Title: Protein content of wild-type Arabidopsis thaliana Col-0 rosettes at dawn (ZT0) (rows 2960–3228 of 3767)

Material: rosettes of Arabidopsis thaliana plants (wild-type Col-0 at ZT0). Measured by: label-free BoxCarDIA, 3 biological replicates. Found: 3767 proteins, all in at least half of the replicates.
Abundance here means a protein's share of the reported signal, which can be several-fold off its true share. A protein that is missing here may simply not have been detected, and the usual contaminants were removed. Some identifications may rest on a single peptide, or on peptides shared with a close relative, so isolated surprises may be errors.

Pyruvate kinase family protein (At2g36580): 8.1 ppm; Alpha carbonic anhydrase 1, chloroplastic (ACA1): 8.1 ppm; DExH-box ATP-dependent RNA helicase DExH15 chloroplastic (ISE2): 8.1 ppm; Leucine carboxyl methyltransferase 1 homolog (LCMT1): 8.1 ppm; GRR1-like protein 1 (GRH1): 8.1 ppm; Actin-related protein 4 (ARP4): 8.1 ppm; Probable alpha,alpha-trehalose-phosphate synthase [UDP-forming] 7 (TPS7): 8.1 ppm; Glucan endo-1,3-beta-glucosidase 4 (At3g13560): 8.1 ppm; Ras-related protein RABA4a (RABA4A): 8.1 ppm; Prohibitin-6, mitochondrial (PHB6): 8.1 ppm; Protein IQ-DOMAIN 29 (IQD29): 8 ppm; Glutamyl-tRNA reductase-binding protein, chloroplastic (GLUTRBP): 8 ppm; Actin-depolymerizing factor 2 (ADF2): 8 ppm; Molybdenum cofactor sulfurase family protein (At1g30910): 8 ppm; Uricase (At2g26230): 8 ppm; Dihydrolipoyllysine-residue succinyltransferase component of 2-oxoglutarate dehydrogenase complex 2, mitochondrial (At4g26910): 8 ppm; Ribosome production factor 2 homolog (At3g23620): 8 ppm; Protein high chlorophyll fluorescent 107 (HCF107): 8 ppm; potassium transporter (At3g56290): 8 ppm; Flavonol 3-O-glucosyltransferase UGT71C4 (UGT71C4): 7.9 ppm; Large ribosomal subunit protein cL37 (PSRP5): 7.9 ppm; Vacuolar protein sorting-associated protein 35A (VPS35A): 7.9 ppm; Pentatricopeptide repeat-containing protein At2g17033 (At2g17033): 7.9 ppm; Cupredoxin superfamily protein (At1g72230): 7.9 ppm.
Protein EDS1 (EDS1): 7.9 ppm; Heat shock 70 kDa protein 15 (HSP70-15): 7.9 ppm; Conserved oligomeric Golgi complex subunit 1 (COG1): 7.8 ppm; Protein transport protein SEC23 B (SEC23B): 7.8 ppm; tRNA (guanine-N(7)-)-methyltransferase (At5g24840): 7.8 ppm; transferring glycosyl group transferase (AT3G23760.1): 7.7 ppm; NAD(P)-binding Rossmann-fold superfamily protein (At5g10050): 7.7 ppm; Galactose oxidase/kelch repeat superfamily protein (AT5G04420): 7.7 ppm; Histone deacetylase complex subunit SAP18 (At2g45640): 7.7 ppm; AmmeMemoRadiSam system protein B (At2g25280): 7.7 ppm; Low-density receptor-like protein (AT5G16660.1): 7.7 ppm, seen in 2 of 3; Eukaryotic translation initiation factor 4G (EIF4G): 7.6 ppm; LIM domain-containing protein WLIM1 (WLIM1): 7.6 ppm; Exocyst complex component SEC10a (SEC10a): 7.6 ppm; Prohibitin-4, mitochondrial (PHB4): 7.6 ppm; UBP1-associated protein 2C (UBA2C): 7.6 ppm; Vacuolar protein sorting-associated protein 45 homolog (VPS45): 7.6 ppm; Clp protease adapter protein ClpF, chloroplastic (CLPF): 7.6 ppm; GLABRA2 expression modulator (GEM): 7.5 ppm; Trifunctional UDP-glucose 4,6-dehydratase/UDP-4-keto-6-deoxy-D-glucose 3,5-epimerase/UDP-4-keto-L-rhamnose-reductase RHM2 (RHM2): 7.4 ppm; NAD(P)-binding Rossmann-fold superfamily protein (At2g33590): 7.4 ppm; Nuclear pore complex protein NUP50A (NUP50A): 7.4 ppm; Alanine--glyoxylate aminotransferase 2 homolog 1, mitochondrial (AGT2): 7.4 ppm; Electron transfer flavoprotein subunit beta, mitochondrial (ETFB): 7.3 ppm, seen in 2 of 3.
NADP-dependent malic enzyme 4, chloroplastic (NADP-ME4): 7.3 ppm; PGR5-like protein 1B, chloroplastic (PGRL1B): 7.3 ppm; Exocyst complex component SEC15B (SEC15B): 7.3 ppm; Protein KINESIN LIGHT CHAIN-RELATED 1 (KLCR1): 7.3 ppm; 25.3 kDa vesicle transport protein SEC22-1 (SEC221): 7.3 ppm; Eukaryotic translation initiation factor 4B3 (EIF4B3): 7.3 ppm; Phosphomevalonate kinase, peroxisomal (PMK): 7.3 ppm; flocculation protein (DUF1296) (At3g07660): 7.2 ppm; Chloroplastic group IIB intron splicing facilitator CRS2-B, chloroplastic (CRS2B): 7.2 ppm; GDSL esterase/lipase At2g03980 (At2g03980): 7.2 ppm; Thioredoxin-like 3-1, chloroplastic (WCRKC1): 7.2 ppm; Regulator of Vps4 activity in the MVB pathway protein (AT1G34220.1): 7.1 ppm; transmembrane protein (AT3G45050): 7.1 ppm; Anthocyanidin 3-O-glucoside 2'''-O-xylosyltransferase (A3G2XYLT): 7.1 ppm; Iron-sulfur assembly protein IscA-like 1, mitochondrial (At2g16710): 7 ppm; Flavin-containing monooxygenase FMO GS-OX5 (FMOGS-OX5): 7 ppm, seen in 2 of 3; Survival protein SurE-like phosphatase/nucleotidase (AT1G72880): 7 ppm; Small ribosomal subunit protein mS78 (rPPR3a) (At1g55890): 7 ppm; Late embryogenesis abundant (LEA) hydroxyproline-rich glycoprotein family (At1g17620): 7 ppm; Polygalacturonate 4-alpha-galacturonosyltransferase (GAUT1): 6.9 ppm; Probable acyl-CoA dehydrogenase IBR3 (IBR3): 6.9 ppm; LIM domain-containing protein WLIM2a (WLIN2A): 6.9 ppm; Acyl-CoA-binding domain-containing protein 4 (ACBP4): 6.9 ppm; transcriptional activator (DUF662) (AT3G52920): 6.9 ppm.
NO-associated protein 1, chloroplastic/mitochondrial (NOA1): 6.9 ppm; muniscin carboxy-terminal mu-like domain protein (At5g57460): 6.8 ppm, seen in 2 of 3; Serine carboxypeptidase-like 11 (SCPL11): 6.8 ppm, seen in 2 of 3; ABC transporter B family member 29, chloroplastic (ABCB29): 6.8 ppm; Ubiquitin domain-containing protein DSK2b (DSK2B): 6.8 ppm; signal recognition particle binding protein (AT5G05670): 6.8 ppm; Ribosomal protein S21 family protein (AT3G27160.1): 6.7 ppm; Cysteine--tRNA ligase, chloroplastic/mitochondrial (SYCO): 6.7 ppm; Bifunctional UDP-glucose 4-epimerase and UDP-xylose 4-epimerase 1 (UGE1): 6.7 ppm; AP-1 complex subunit gamma-1 (GAMMA-ADR): 6.7 ppm; Protein COFACTOR ASSEMBLY OF COMPLEX C SUBUNIT B CCB4, chloroplastic (CCB4): 6.7 ppm, seen in 2 of 3; Peptidase S24/S26A/S26B/S26C family protein (At1g52600): 6.7 ppm; Non-specific lipid transfer protein GPI-anchored 1 (LTPG1): 6.7 ppm; Mitogen-activated protein kinase 6 (MPK6): 6.6 ppm; Protein phosphatase 2C and cyclic nucleotide-binding/kinase domain-containing protein (At2g20050/At2g20040): 6.6 ppm; Mitochondrial uncoupling protein 5 (PUMP5): 6.6 ppm; Ras-related protein RABA1b (RABA1B): 6.6 ppm; S-adenosyl-L-methionine-dependent methyltransferases superfamily protein (At1g66680): 6.6 ppm; Serine/threonine protein phosphatase 2A regulatory subunit B''beta (B''BETA/B''GAMMA): 6.5 ppm; Outer envelope protein 64, chloroplastic (OEP64): 6.5 ppm; Receptor-like protein 54 (RLP54): 6.5 ppm; Peptide methionine sulfoxide reductase B1, chloroplastic (MSRB1): 6.5 ppm; CBS / octicosapeptide/Phox/Bemp1 (PB1) domains-containing protein (AT5G50530.1): 6.5 ppm; Peroxidase 17 (PER17): 6.5 ppm.
replicase polyprotein 1ab protein (At2g44870): 6.4 ppm; Uncharacterized protein At5g64816 (At5g64816): 6.4 ppm, seen in 2 of 3; Oleoyl-acyl carrier protein thioesterase 2, chloroplastic (FATA2): 6.4 ppm; Protein BOLA4, chloroplastic/mitochondrial (BOLA4): 6.3 ppm; Non-specific lipid-transfer protein 6 (LTP6): 6.3 ppm; Protein C2-DOMAIN ABA-RELATED 8 (CAR8/CAR1): 6.3 ppm; glycine-rich protein (AT4G21620): 6.3 ppm; Cell division cycle 5-like protein (CDC5): 6.3 ppm; DUF7734 domain-containing protein (AT2G01755): 6.3 ppm; cytochrome b6f complex subunit (petM) (AT2G26500): 6.3 ppm; P-loop containing nucleoside triphosphate hydrolases superfamily protein (AT5G11480.1): 6.2 ppm; Protein disulfide-isomerase LQY1, chloroplastic (LQY1): 6.2 ppm; L-ascorbate oxidase (AAO): 6.2 ppm; K+-H+ exchange-like protein (AT1G53760): 6.2 ppm; Hsp70-Hsp90 organizing protein 2 (HOP2): 6.2 ppm; Inactive beta-amylase 9 (BAM9): 6.2 ppm; Zinc finger CCCH domain-containing protein 63 (ZFWD2): 6.2 ppm; tRNA (carboxymethyluridine(34)-5-O)-methyltransferase (TRM9): 6.2 ppm; phosphoribosylaminoimidazole carboxylase%2C putative / AIR carboxylase (At2g37690): 6.2 ppm; Nuclear-pore anchor (NUA): 6.1 ppm; embryo defective 2737 (AT5G53860): 6.1 ppm; eukaryotic translation initiation factor 2 (eIF-2) family protein (At1g76810): 6.1 ppm; SWI/SNF complex component SNF12 homolog (At5g14170): 6 ppm; Hypoxanthine-guanine phosphoribosyltransferase (AT1G71750): 6 ppm.
xylem bark cysteine peptidase 3 (AT1G09850.1): 6 ppm; Inositol hexakisphosphate and diphosphoinositol-pentakisphosphate kinase VIP1 (VIP1): 6 ppm; Tubulin-folding cofactor B (TFCB): 5.9 ppm; Protein VASCULAR ASSOCIATED DEATH 1, chloroplastic (VAD1): 5.9 ppm; Protein transport protein Sec61 subunit beta (At2g45070): 5.9 ppm; 3-hydroxyacyl-CoA dehydrogenase family protein (At3g15290): 5.9 ppm; WD-40 repeat-containing protein MSI4 (MSI4): 5.9 ppm; Serine carboxypeptidase S28 family protein (AT5G65760.1): 5.8 ppm; Pleckstrin homology (PH) domain superfamily protein (At4g11790): 5.8 ppm; Protein STRICTOSIDINE SYNTHASE-LIKE 9 (SSL9): 5.8 ppm, seen in 2 of 3; Protein transport protein SEC24 C (SEC24C): 5.8 ppm; Methylthioalkylmalate synthase 3, chloroplastic (MAM3): 5.8 ppm, seen in 2 of 3; Transducin/WD40 repeat-like superfamily protein (At1g15470): 5.8 ppm; Vesicle-associated membrane protein 713 (VAMP713): 5.7 ppm; Jasmonate-induced oxygenase 2 (JOX2): 5.7 ppm, seen in 2 of 3; Ubiquitin-conjugating enzyme E2 35 (UBC35): 5.7 ppm; Large ribosomal subunit protein uL22y (RPL17B): 5.7 ppm; Di-glucose binding protein with Leucine-rich repeat domain-containing protein (AT1G25570.1): 5.6 ppm; DNA-directed RNA polymerase II subunit 2 (NRPB2): 5.6 ppm; Uncharacterized GPI-anchored protein At1g61900 (At1g61900): 5.6 ppm; Cytosolic Fe-S cluster assembly factor NBP35 (NBP35): 5.6 ppm; Stearoyl-[acyl-carrier-protein] 9-desaturase 5, chloroplastic (S-ACP-DES5/S-ACP-DES1): 5.6 ppm, seen in 2 of 3; Cytokinin riboside 5'-monophosphate phosphoribohydrolase LOG8 (LOG8): 5.5 ppm; Transcription factor MAMYB (MAMYB): 5.5 ppm.
RNA polymerase II degradation factor (AT5G53620): 5.5 ppm; Thaumatin-like protein (At1g18250): 5.4 ppm; Cytochrome b5 isoform B (CYTB5-B): 5.4 ppm; LYR family of Fe/S cluster biogenesis protein (AT5G61220): 5.4 ppm; Pre-mRNA-processing factor 19 homolog 1 (PRP19A): 5.4 ppm; Pentatricopeptide repeat-containing protein At3g04760, chloroplastic (At3g04760): 5.4 ppm; Syntaxin-43 (SYP43): 5.4 ppm; Glucan endo-1,3-beta-glucosidase 7 (At4g34480): 5.3 ppm; FG-GAP repeat-containing protein (At3g51050): 5.3 ppm; Endochitinase At2g43590 (At2g43590): 5.3 ppm; Isopentenyl-diphosphate Delta-isomerase I, chloroplastic (IPP1): 5.2 ppm; SRP72 RNA-binding domain-containing protein (At1g67680): 5.2 ppm; Elongation factor Ts, mitochondrial (EFTS): 5.2 ppm; Heavy metal-associated isoprenylated plant protein 7 (HIPP07): 5.2 ppm; Peptide methionine sulfoxide reductase B3 (MSRB3): 5.2 ppm; DHBP synthase RibB-like alpha/beta domain-containing protein (AT3G01920): 5.2 ppm; CHCH domain protein (At5g64400): 5.2 ppm; YTH domain-containing protein ECT3 (ECT3): 5.2 ppm; Lipoyl synthase, mitochondrial (LIP1): 5.2 ppm; transmembrane protein (At4g00585): 5.2 ppm; Protein REDUCED CHLOROPLAST COVERAGE 3 (REC3): 5.2 ppm; THUMP domain-containing protein (At5g12410): 5.2 ppm; Probable diphthine methyl ester synthase (At4g31790): 5.1 ppm; Guanylate-binding family protein (At5g46070): 5.1 ppm.
Pectin lyase-like superfamily protein (AT4G23820.1): 5.1 ppm; Ubiquitin-conjugating enzyme E2 7 (UBC7): 5.1 ppm; 1,4-dihydroxy-2-naphthoyl-CoA thioesterase 1 (DHNAT1): 5.1 ppm, seen in 2 of 3; Protein Ycf2 (ycf2-A): 5.1 ppm; SWIB/MDM2 domain superfamily protein (At2g35605): 5.1 ppm; Protein LIKE COV 2 (LCV2): 5.1 ppm; transmembrane/coiled-coil protein (DUF726) (At4g36210): 5.1 ppm; Photosynthetic NDH subunit of subcomplex B 5, chloroplastic (PNSB5): 5.1 ppm; Monofunctional riboflavin biosynthesis protein RIBA 2, chloroplastic (RIBA2): 5.1 ppm; Disease resistance protein RLM3 (RLM3): 5 ppm; NADH-ubiquinone oxidoreductase chain 6 (ND6): 5 ppm; 3-methyl-2-oxobutanoate hydroxymethyltransferase 1, mitochondrial (KPHMT1): 5 ppm; Transmembrane CLPTM1 family protein (At5g23575): 5 ppm; NagB/RpiA/CoA transferase-like superfamily protein (AT1G72340): 4.9 ppm; Serine/threonine-protein kinase STY8 (STY8): 4.9 ppm; Coatomer subunit beta'-1 (At1g79990): 4.9 ppm; Probable pectinesterase/pectinesterase inhibitor 35 (PME35): 4.8 ppm; Probable cysteine protease RD21B (RD21B): 4.8 ppm; SIT4 phosphatase-associated family protein (AT3G45190): 4.8 ppm, seen in 2 of 3; chaperone protein dnaJ-like protein (At2g38000): 4.8 ppm; 2-isopropylmalate synthase 2, chloroplastic (IPMS2): 4.8 ppm; SH3 domain-containing protein 2 (SH3P2): 4.8 ppm; Ubiquitin system component Cue protein (AT1G27752): 4.8 ppm; Myosin-9 (XI-C/XI-E/XI-K): 4.8 ppm.
Proteinaceous RNase P 1, chloroplastic/mitochondrial (PRORP1): 4.8 ppm; Guanosine deaminase (GSDA): 4.8 ppm, seen in 2 of 3; Probable glycerol-3-phosphate acyltransferase 8 (GPAT8): 4.7 ppm; F-actin-capping protein subunit beta (At1g71790): 4.7 ppm; pleckstrin homology (PH) domain-containing protein (AT4G17140.1): 4.7 ppm; Vesicle-associated protein 1-2 (PVA12): 4.7 ppm; ENHANCED DISEASE RESISTANCE protein (DUF1336) (AT5G35180): 4.7 ppm, seen in 2 of 3; uveal autoantigen with coiled-coil/ankyrin (AT4G15790): 4.7 ppm; Pre-mRNA-processing factor 19 homolog 2 (PRP19B): 4.7 ppm; SNARE-interacting protein KEULE (KEU): 4.7 ppm, seen in 2 of 3; 24-methylenesterol C-methyltransferase 3 (SMT3): 4.7 ppm; Ras-related protein RABA1c (RABA1C): 4.7 ppm; TatD related DNase (AT3G52390): 4.6 ppm; fanconi anemia group D2 protein (At3g07568): 4.6 ppm; Protein SIEVE ELEMENT OCCLUSION B (SEOB): 4.6 ppm; Peptidase M20/M25/M40 family protein (At1g44820): 4.6 ppm; Phosphoglycerate mutase family protein (AT5G62840): 4.6 ppm; Callose synthase 9 (CALS9): 4.6 ppm; MA3 DOMAIN-CONTAINING TRANSLATION REGULATORY FACTOR 3 (MRF3): 4.6 ppm; Cytochrome b561 and DOMON domain-containing protein At4g12980 (At4g12980): 4.6 ppm; ubiquitin interaction motif-containing protein (At1g43690): 4.6 ppm; Putative calcium-transporting ATPase 11, plasma membrane-type (ACA11): 4.6 ppm; Conserved oligomeric Golgi complex subunit 8 (COG8): 4.6 ppm; NAD(P)-binding Rossmann-fold superfamily protein (AT1G72640): 4.5 ppm.
Protein kinase superfamily protein (AT3G63260): 4.5 ppm; Probable xyloglucan endotransglucosylase/hydrolase protein 6 (XTH6): 4.5 ppm; U1 small nuclear ribonucleoprotein 70 kDa (RNU1): 4.5 ppm; cAMP-regulated phosphoprotein 19-related protein (AT1G69510): 4.5 ppm; SNW/SKI-interacting protein (SKIP): 4.4 ppm; Ferredoxin-thioredoxin reductase subunit A1, chloroplastic (FTRA1): 4.4 ppm, seen in 2 of 3; Small ribosomal subunit protein bS6c (RPS6): 4.4 ppm; Probable receptor-like protein kinase At2g23200 (At2g23200): 4.3 ppm; Syntaxin-121 (SYP121): 4.3 ppm; Probable glucan endo-1,3-beta-glucosidase At4g16260 (At4g16260): 4.3 ppm, seen in 2 of 3; Uric acid degradation bifunctional protein TTL (TTL): 4.3 ppm; SIT4 phosphatase-associated family protein (AT1G30470): 4.3 ppm; Histone deacetylase HDT2 (HDT2): 4.2 ppm; Nudix hydrolase 2 (NUDT2): 4.2 ppm; NifU-like protein 1, chloroplastic (NIFU1): 4.2 ppm; Single hybrid motif superfamily protein (AT3G15690.2): 4.2 ppm; Protein LIGHT-DEPENDENT SHORT HYPOCOTYLS 10 (LSH10): 4.2 ppm; Uridine kinase-like protein 4 (UKL4): 4.2 ppm; Calcium-transporting ATPase 1, endoplasmic reticulum-type (ECA1): 4.2 ppm; Cytochrome P450 98A3 (CYP98A3): 4.2 ppm; dentin sialophosphoprotein-like protein (AT3G54760): 4.2 ppm; Transcription initiation factor IIB-1 (TFIIB1): 4.2 ppm; Golgi apparatus membrane protein-like protein ECHIDNA (ECH): 4.2 ppm; Mitochondrial import inner membrane translocase subunit TIM17-2 (TIM17-2): 4.1 ppm.
Polyadenylate-binding protein RBP47B' (RBP47B'): 4.1 ppm; Costars family protein At4g33640 (At4g33640): 4.1 ppm; Transcription factor bHLH128 (BHLH128): 4.1 ppm; Multiple organellar RNA editing factor 1, mitochondrial (MORF1): 4.1 ppm; Plastocyanin minor isoform, chloroplastic (PETE): 4.1 ppm, seen in 2 of 3; Tetratricopeptide repeat (TPR)-like superfamily protein (At1g04190): 4.1 ppm; Peptidase C15%2C pyroglutamyl peptidase I-like protein (AT1G23440): 4.1 ppm; Probable NAD(P)H dehydrogenase (quinone) FQR1-like 2 (At4g36750): 4.1 ppm; Cytochrome b-c1 complex subunit 10, mitochondrial (UCRY): 4.1 ppm; Mitochondrial import inner membrane translocase subunit TIM9 (TIM9): 4.1 ppm; Histone H2B.4 (At2g37470): 4 ppm; PPPDE putative thiol peptidase family protein (AT3G07090): 4 ppm; Patatin-like protein 2 (PLP2): 4 ppm, seen in 2 of 3; Beta-galactosidase 10 (BGAL10): 4 ppm; Vacuolar protein sorting-associated protein 36 (VPS36): 4 ppm; Thioredoxin superfamily protein (AT5G38900): 4 ppm, seen in 2 of 3; Probable methyltransferase PMT23 (At2g40280): 4 ppm; NAD(P)-binding Rossmann-fold superfamily protein (At2g02400): 3.9 ppm; Hypersensitive-induced response protein 1 (HIR1): 3.9 ppm; Sorting nexin 2A (SNX2A): 3.9 ppm; Transcription elongation factor SPT6 homolog (SPT6): 3.9 ppm; protein SLOW GREEN 1, chloroplastic (SG1): 3.9 ppm; Class V chitinase (ChiC): 3.9 ppm; NifU-like protein 3, chloroplastic (NIFU3): 3.9 ppm.
DEAD-box ATP-dependent RNA helicase 47, mitochondrial (RH47): 3.9 ppm; Ankyrin repeat family protein (At3g09890): 3.8 ppm; Mitogen-activated protein kinase 4 (MPK4): 3.8 ppm; Aldo-keto reductase family 4 member C8 (AKR4C8): 3.8 ppm; E3 ubiquitin-protein ligase UPL3 (UPL3): 3.8 ppm.